== AKT1S1, Proline-rich AKT1 substrate 1, Homo sapiens (entries 1 to 258 of 517) ==

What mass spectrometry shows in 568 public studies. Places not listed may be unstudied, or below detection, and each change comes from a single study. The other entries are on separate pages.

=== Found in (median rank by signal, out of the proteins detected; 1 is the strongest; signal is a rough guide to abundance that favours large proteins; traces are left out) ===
  HEK293T cells (Homo sapiens with Severe acute respiratory syndrome coronavirus 2) — #1000 of 5200 (1 study)
  BLM cells — #1400 of 7700 (1 study)
  SK-MEL-147 cells — #1400 of 8000 (1 study)
  Flp-In 293 cells — #1500 of 7700 (1 study)
  VL-17A cells — #1300 of 6100 (1 study)
  A2780 cells — #1500 of 7300 (3 studies, 1400 to 2200)
  motor cortex — #960 of 3000 (1 study)
  EGI-1 cells — #1300 of 5800 (1 study)
  hESC-derived organoids — #1600 of 7200 (1 study)
  aortic smooth muscle cells — #1400 of 5300 (1 study)
  NCI-H1975 cells — #1800 of 7900 (1 study)
  KM12 cells — #1600 of 6700 (1 study)
  HEK293 Flp-In cells — #1900 of 8400 (1 study)
  NCI-H1650 cells — #1200 of 3300 (1 study)
  MCF7 and T47D cells — #1900 of 7400 (1 study)
  AMO-1 cells — #1600 of 5300 (1 study)
  JSQ-3 cells — #1300 of 3300 (1 study)
  cholangiocytes — #1900 of 7500 (1 study)
  QBI-293 cells — #1900 of 7000 (1 study)
  jejunal mucosa — #1800 of 6400 (1 study)
  MD55A3 cells — #2000 of 7700 (1 study)
  tumor pericytes — #1700 of 5600 (1 study)
  coronary artery endothelial cells — #1600 of 4700 (3 studies, 890 to 2700)
  HUVEC-CS cells — #1800 of 5900 (1 study)
  NLF cells — #1400 of 3600 (1 study)
  prostate cancer cells — #2300 of 9600 (1 study)
  aortic endothelial cells — #2200 of 8600 (1 study)
  kidney endothelial cells — #2300 of 8500 (1 study)
  lung endothelial cells — #2300 of 8500 (1 study)
  SiHa cells (Homo sapiens with Human papillomavirus type 16) — #1600 of 3900 (1 study)
  pancreatic cancer cells — #2100 of 7000 (2 studies, 2000 to 2300)
  A549-ACE2 cells (Homo sapiens with Severe acute respiratory syndrome-related coronavirus) — #1900 of 5700 (1 study)
  bone marrow plasma cells — #1400 of 2800 (1 study)
  JHOC-5 cells — #2200 of 6900 (2 studies, 1200 to 3200)
  brain endothelial cells — #2400 of 8500 (1 study)
  U-87 MG cells — #2400 of 7900 (2 studies, 2100 to 2600)
  jejunal enterocytes — #2100 of 6200 (1 study)
  liver endothelial cells — #2500 of 8400 (1 study)
  HMEC-1 cells — #1600 of 3300 (1 study)
  SCC61 cells — #1600 of 3300 (1 study)
  colon cancer cells — #2100 of 6100 (1 study)
  blood outgrowth endothelial cells — #2500 of 8300 (1 study)
  cardiac endothelial cells — #2500 of 8400 (1 study)
  dermal microvascular endothelial cells — #2300 of 6700 (2 studies, 1000 to 3500)
  HMC3 cells — #2500 of 8100 (2 studies, 2300 to 2700)
  BeWo b30 cells — #1800 of 4000 (1 study)
  H4 cells — #2000 of 5100 (1 study)
  1321N1 cells — #2900 of 11000 (1 study)
  PANC-1 and stellate cell co-culture — #1300 of 2200 (1 study)
  PC-3 cells — #2400 of 6900 (7 studies, 1200 to 3500)
  A549 cells (Homo sapiens with Influenza A virus) — #2600 of 8600 (3 studies, 2200 to 5400)
  Panc-1 cells — #2200 of 6200 (6 studies, 1000 to 3000)
  synovial fibroblasts — #1800 of 4100 (2 studies, 1000 to 2700)
  BT-20 cells — #1800 of 4000 (1 study)
  articular chondrocytes — #2400 of 7200 (1 study)
  skin organoid epidermis — #2400 of 7100 (1 study)
  HT-29 cells — #2600 of 8300 (4 studies, 2100 to 4300)
  choroid plexus organoids — #2300 of 6300 (1 study)
  SK-N-BE(2) cells — #2500 of 7600 (1 study)
  cerebral organoids — #2400 of 6500 (2 studies, 2100 to 2600)
  H1299 cells — #2500 of 7300 (3 studies, 1700 to 2800)
  iPSC-derived retinal pigment epithelium — #2600 of 7600 (1 study)
  SQ20B cells — #1700 of 3200 (1 study)
  NCH82 cells — #1500 of 2600 (1 study)
  A375R cells — #2200 of 5600 (1 study)
  DAOY cells — #2300 of 5900 (2 studies, 2200 to 2400)
  blastocyst — #2300 of 5800 (1 study)
  jejunal enteroids — #2500 of 6700 (1 study)
  HEK293T cells — #2300 of 5700 (32 studies, middle half 1700 to 3300)
  BT-474 cells — #2700 of 8000 (2 studies, 2400 to 3100)
  BJ-5ta cells — #2500 of 6400 (1 study)
  HK-2 cells — #2100 of 4600 (2 studies, 1400 to 2800)
  OVCAR-8 cells — #2400 of 6000 (1 study)
  LGG275 astrocytoma cells — #2300 of 5300 (1 study)
  AGS cells — #2300 of 5300 (3 studies, 2200 to 2800)
  LM2 cells — #2700 of 7400 (1 study)
  HEK293 cells — #2600 of 7000 (29 studies, middle half 2100 to 3900)
  EBC-1 cells — #2600 of 7100 (1 study)
  SW1990 cells — #2600 of 7000 (1 study)
  epidermis of skin equivalent — #1900 of 3700 (1 study)
  MelJuSo cells — #2600 of 6700 (1 study)
  fibroblasts — #2200 of 4700 (3 studies, 1800 to 4500)
  AC16 cells — #2600 of 6500 (2 studies, 1800 to 3300)
  skin fibroblasts — #2100 of 4400 (5 studies, 1800 to 2200)
  hippocampus — #2100 of 4100 (2 studies, 1400 to 2700)
  Huh7 xenograft tumor (Homo sapiens with Mus musculus) — #2100 of 4400 (1 study)
  T-47D cells — #2200 of 4700 (2 studies)
  endothelial colony forming cells — #2900 of 8300 (1 study)
  LNCaP cells — #2600 of 6600 (3 studies, 760 to 3000)
  T24 cells — #2500 of 6100 (2 studies, 590 to 4400)
  MCF-7 cells — #2600 of 6500 (12 studies, middle half 2100 to 4100)
  WPMY-1 cells — #1800 of 3100 (1 study)
  A431 cells — #2900 of 7900 (3 studies, 1900 to 4900)
  WM-266-4 cells — #1600 of 2500 (1 study)
  bone marrow mesenchymal stromal cells — #2500 of 5800 (1 study)
  dermal fibroblasts — #2400 of 5300 (6 studies, 610 to 3300)
  glioblastoma cells — #2800 of 7200 (3 studies, 1600 to 4300)
  pericytes (Homo sapiens with Severe acute respiratory syndrome coronavirus 2) — #2700 of 6500 (1 study)
  colorectal tumor — #3000 of 8000 (2 studies, 1300 to 4800)
  NCI-H838 cells — #1900 of 3100 (1 study)
  keratinocytes — #2200 of 4200 (3 studies, 1300 to 2900)
  colorectal adenoma — #2700 of 6300 (2 studies, 2400 to 3000)
  bronchial epithelial cells — #2500 of 5500 (1 study)
  A375 cells — #2700 of 6000 (10 studies, middle half 2400 to 3700)
  PSN1 cells — #3200 of 8900 (1 study)
  skeletal muscle — #1900 of 3000 (3 studies, 1300 to 2100)
  A549 cells (Homo sapiens with Severe acute respiratory syndrome coronavirus 2) — #2300 of 4500 (3 studies, 1900 to 3100)
  SK-OV-3 cells — #1900 of 2900 (5 studies, 660 to 2900)
  A549 cells — #2900 of 7100 (20 studies, middle half 2200 to 3500)
  mesenchymal stem cells — #2600 of 5400 (2 studies, 2300 to 2800)
  K029A cells — #2700 of 6300 (1 study)
  HUVEC — #3000 of 7500 (4 studies, 2500 to 4300)
  blood platelets — #2200 of 4100 (1 study)
  skeletal muscle myotubes — #2100 of 3600 (1 study)
  Merkel cell carcinoma xenograft tumor (Homo sapiens with Mus musculus) — #3600 of 11000 (1 study)
  OV81.2 cells — #3000 of 7200 (1 study)
  SK-N-SH cells (Homo sapiens with Severe acute respiratory syndrome coronavirus 2) — #2400 of 4600 (1 study)
  SGBS preadipocytes — #1800 of 2600 (1 study)
  LS180 cells — #3700 of 11000 (1 study)
  HCCLM3 cells — #2700 of 5800 (1 study)
  iPSC-derived midbrain dopaminergic neurons — #2900 of 6800 (2 studies, 2600 to 3300)
  HPAC cells — #2800 of 6100 (1 study)
  lentoid bodies — #3300 of 8700 (1 study)
  SaOS-2 cells — #2700 of 5400 (2 studies, 2300 to 3000)
  bronchial epithelial cells (Homo sapiens with Severe acute respiratory syndrome coronavirus 2) — #2700 of 5400 (1 study)
  myoblasts — #2100 of 3400 (1 study)
  myoblasts (Homo sapiens with Zika virus) — #2100 of 3300 (1 study)
  RPE1 cells — #2200 of 3800 (4 studies, 1500 to 2700)
  cancer cell lines — #3000 of 6900 (2 studies, 2800 to 3200)
  T-REx-293 cells — #3100 of 7100 (2 studies, 2900 to 3300)
  K562 cells — #3100 of 7200 (14 studies, middle half 2300 to 3500)
  AsPC-1 cells — #3000 of 6700 (1 study)
  SK-MEL-28 cells — #3800 of 11000 (1 study)
  HFFF-TERT fibroblasts (Homo sapiens with human cytomegalovirus) — #3100 of 7300 (1 study)
  GSC456 glioblastoma stem cells — #3100 of 7000 (1 study)
  SUM159PT cells — #2800 of 5500 (3 studies, 1200 to 3400)
  umbilical vein endothelial cells — #2900 of 5900 (2 studies, 2200 to 3500)
  1BR3-hTERT cells — #3200 of 7400 (1 study)
  colorectal cancer organoid cells — #2600 of 4700 (2 studies, 700 to 4400)
  HMy2.C1R cells — #3300 of 7700 (1 study)
  glioma stem cells — #3500 of 8500 (2 studies, 2700 to 4200)
  bronchial epithelial cells (Homo sapiens with Severe acute respiratory syndrome-related coronavirus) — #2800 of 5400 (1 study)
  KGN cells — #2400 of 4200 (2 studies, 2300 to 2600)
  AC16 cells (Homo sapiens with Severe acute respiratory syndrome coronavirus 2) — #2500 of 4400 (1 study)
  HT-1080 cells — #2400 of 4200 (3 studies, 2300 to 2700)
  cardiac fibroblasts — #2400 of 3900 (1 study)
  EA.hy926 cells — #3400 of 7900 (2 studies, 3100 to 3700)
  pericytes (Homo sapiens with Human immunodeficiency virus 1 with Severe acute respiratory syndrome coronavirus 2) — #3100 of 6500 (1 study)
  A549-ACE2 cells — #2800 of 5400 (2 studies, 2200 to 3400)
  LM3 cells — #2800 of 5300 (1 study)
  bone marrow mesenchymal stem cells — #3200 of 7100 (1 study)
  DU145 cells — #3000 of 6200 (2 studies, 2600 to 3400)
  HCT116 cells — #3000 of 6100 (20 studies, middle half 2800 to 3500)
  granulosa cells — #2900 of 5700 (1 study)
  cultured adipocytes — #3000 of 6000 (1 study)
  MIA PaCa-2 cells — #3000 of 6100 (7 studies, 1600 to 4500)
  liver — #3000 of 6000 (4 studies, 2200 to 3500)
  A549-ACE2 cells (Homo sapiens with Severe acute respiratory syndrome coronavirus 2) — #2900 of 5400 (2 studies, 2200 to 3500)
  A549 cells (Homo sapiens with Influenza B virus) — #2900 of 5300 (1 study)
  SW1463 cells — #3600 of 8600 (1 study)
  left ventricle — #2900 of 5600 (4 studies, 2100 to 3400)
  iPSC-derived macrophages — #3300 of 7200 (2 studies, 3100 to 3600)
  DLD-1 cells — #3700 of 8900 (3 studies, 2400 to 4000)
  WM239A cells — #3300 of 7200 (1 study)
  bone marrow mesenchymal progenitor cells — #2300 of 3500 (1 study)
  MM.1S cells — #3100 of 6100 (4 studies, 2600 to 4800)
  dental pulp stem cells — #2600 of 4400 (1 study)
  Ewing sarcoma cells — #3400 of 7300 (1 study)
  U2OS cells — #3200 of 6700 (11 studies, middle half 2300 to 3800)
  brain microvascular endothelial cells — #2800 of 5100 (4 studies, 1900 to 4300)
  Caki-1 cells — #2300 of 3400 (1 study)
  Caco-2 cells — #3300 of 7100 (2 studies, 2200 to 4400)
  astrocytes — #2700 of 4800 (2 studies, 1600 to 3800)
  pancreas — #3100 of 6200 (1 study)
  skin tumor — #3200 of 6500 (1 study)
  iPSC-derived endothelial cells — #3300 of 6700 (1 study)
  hepatocytes — #2700 of 4500 (1 study)
  WaGa cells (Homo sapiens with Merkel cell polyomavirus) — #2600 of 4200 (1 study)
  BxPC-3 cells — #2300 of 3400 (1 study)
  DKFZ-BT66 cells — #3000 of 5700 (1 study)
  SKOV3-IP1 cells — #3200 of 6300 (1 study)
  low-grade serous ovarian carcinoma cell lines — #3000 of 5500 (1 study)
  ERα-CALUX cells — #2800 of 4700 (1 study)
  A549 cells (Homo sapiens with Simian adenovirus Y25 with Severe acute respiratory syndrome coronavirus 2) — #3200 of 6400 (1 study)
  cortical organoids — #2800 of 4900 (1 study)
  giant cell tumor of bone cells — #3400 of 7000 (1 study)
  BT40 cells — #2800 of 4600 (1 study)
  N/TERT keratinocytes — #2800 of 4700 (1 study)
  differentiated neural progenitor cells — #3200 of 5900 (1 study)
  H441 cells — #3600 of 7700 (2 studies, 3200 to 4000)
  iPSC-derived astrocytes — #3400 of 6900 (2 studies, 3000 to 3800)
  Tig120 fibroblasts — #2400 of 3500 (1 study)
  melanoma cells — #3200 of 6100 (2 studies, 3100 to 3400)
  SK-MEL-2 cells — #3300 of 6600 (1 study)
  HFFF2 cells — #3400 of 6700 (1 study)
  pancreatic islets — #3400 of 6900 (1 study)
  BE(2)-C cells — #3600 of 7400 (1 study)
  pancreatic neuroendocrine neoplasm — #3500 of 7000 (1 study)
  SNU-423 cells — #3400 of 6600 (1 study)
  monocyte-derived macrophages — #3200 of 5800 (1 study)
  SW480 cells — #3600 of 7400 (6 studies, 3000 to 4800)
  MRC-5 cells (Homo sapiens with Simian adenovirus Y25 with Severe acute respiratory syndrome coronavirus 2) — #3200 of 5900 (1 study)
  transplanted colon organoids — #3400 of 6700 (1 study)
  22Rv1 cells — #3200 of 6000 (5 studies, 1500 to 3500)
  Panc 10.05 cells — #3100 of 5500 (1 study)
  breast — #3600 of 7300 (1 study)
  GAMG cells — #3600 of 7400 (1 study)
  Caco-2 cells (Homo sapiens with Severe acute respiratory syndrome coronavirus 2) — #3300 of 6100 (2 studies, 2100 to 4500)
  HFFF2 cells (Homo sapiens with Human betaherpesvirus 5) — #3500 of 6800 (1 study)
  colon goblet cells — #3500 of 6800 (1 study)
  MCF10A cells — #3600 of 7300 (4 studies, 3300 to 4200)
  osteoblasts — #3600 of 7100 (1 study)
  oral squamous cell carcinoma — #2900 of 4600 (1 study)
  HaCaT cells — #4100 of 9000 (2 studies, 3800 to 4300)
  MDA-MB-231 cells — #3400 of 6300 (12 studies, middle half 2700 to 3900)
  induced hepatocytes — #3300 of 5900 (1 study)
  pericytes — #3500 of 6500 (1 study)
  frontal cortex — #2800 of 4100 (1 study)
  GP2d cells — #3500 of 6700 (1 study)
  MRC-5 cells — #3300 of 5900 (1 study)
  Hs 578T cells — #3300 of 5600 (2 studies, 3100 to 3400)
  DKFZ-BT40 cells — #3300 of 5600 (1 study)
  MEG-01 cells — #3700 of 7300 (2 studies, 3000 to 4500)
  stem cell-derived cerebral organoids — #3300 of 5600 (1 study)
  right atrium — #3200 of 5200 (2 studies, 2700 to 3600)
  BT-549 cells — #3300 of 5400 (2 studies, 1800 to 4700)
  H9 embryonic stem cells — #3000 of 4600 (1 study)
  breast tumor — #3100 of 4900 (3 studies, 2700 to 4300)
  HepG2 cells — #3800 of 7500 (10 studies, middle half 2800 to 4100)
  HK-2 cells (Homo sapiens with Severe acute respiratory syndrome coronavirus 2) — #2900 of 4300 (1 study)
  heart left ventricle — #3700 of 6800 (2 studies, 3400 to 4000)
  NCI-H660 cells — #4300 of 9500 (1 study)
  lymphoma cell lines — #4300 of 9100 (1 study)
  U251 cells — #3000 of 4500 (2 studies, 2400 to 3700)
  valve interstitial cells — #3900 of 7600 (1 study)
  luminal progenitor cells — #3500 of 5800 (1 study)
  colon organoids — #3900 of 7500 (1 study)
  Hep3B2.1-7 cells — #3700 of 6600 (1 study)
  Huh7 cells — #3900 of 7500 (8 studies, middle half 3100 to 5000)
  HEK293A cells — #3000 of 4400 (1 study)
  kidney tubules — #3200 of 5000 (1 study)
  ARPE-19 cells — #3700 of 6600 (2 studies, 2600 to 4800)
  ovarian tumor — #4100 of 8100 (2 studies, 3700 to 4600)
  induced pluripotent stem cells — #4100 of 7900 (8 studies, middle half 3600 to 4500)
  brain organoids (Homo sapiens with Oropouche virus) — #3300 of 5200 (1 study)
  exocrine pancreas — #3800 of 6700 (1 study)
  lung microvascular endothelial cells — #3100 of 4600 (1 study)
  Jurkat cells — #4000 of 7500 (5 studies, 3200 to 4700)
  germinal vesicle oocytes — #3600 of 6000 (1 study)
  iPSC-derived neuronal cells — #4100 of 7600 (1 study)
  HPNE cells — #3300 of 4900 (1 study)
  kidney tubulointerstitium — #3900 of 6800 (1 study)
  NCI-H2030 cells — #3700 of 6200 (1 study)
  MOLM-13 cells — #3800 of 6600 (2 studies, 2600 to 5100)
  kidney tubular epithelial cells — #4500 of 9200 (1 study)
  H460 cells — #3800 of 6500 (1 study)
  myocardium — #3700 of 6000 (1 study)
  THP-1 cells — #3800 of 6200 (5 studies, 2200 to 4400)